Ferritin light chain 2 (Ftl2) in Mus musculus

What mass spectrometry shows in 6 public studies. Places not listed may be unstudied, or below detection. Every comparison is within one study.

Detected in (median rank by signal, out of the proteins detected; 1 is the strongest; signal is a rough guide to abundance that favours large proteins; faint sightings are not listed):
  pancreas  #1100 of 4800 (2 studies, 830 to 1400)
  testis  #1900 of 4800 (2 studies, 1200 to 2600)
  Th17 cells  #1900 of 3100 (1 study)
  granulosa cells  #2000 of 3200 (1 study)

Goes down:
  12 weeks high-fat diet vs chow diet, in wild type — brown adipose tissue of mice — 1.6-fold (n=4)